LOC100284811 (Phosphatase DCR2) in Zea mays

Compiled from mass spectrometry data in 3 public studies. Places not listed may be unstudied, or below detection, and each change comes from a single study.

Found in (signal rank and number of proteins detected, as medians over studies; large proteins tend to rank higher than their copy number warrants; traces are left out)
• leaf | #850 of 1700 (1 study)
• root (Zea mays with Herbaspirillum seropedicae) | #710 of 1000 (1 study)

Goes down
• leaves of drought-tolerant popcorn inbred line L71 (Zea mays var. everta) | water stress vs well-watered | 1.6× (n=3)
• roots of greenhouse-grown maize plants inoculated with Andropogon virginicus soil rhizobiota | drought (40% field capacity) vs ambient moisture (80% field capacity), both with autoclaved inoculum | 3.5× (n=3)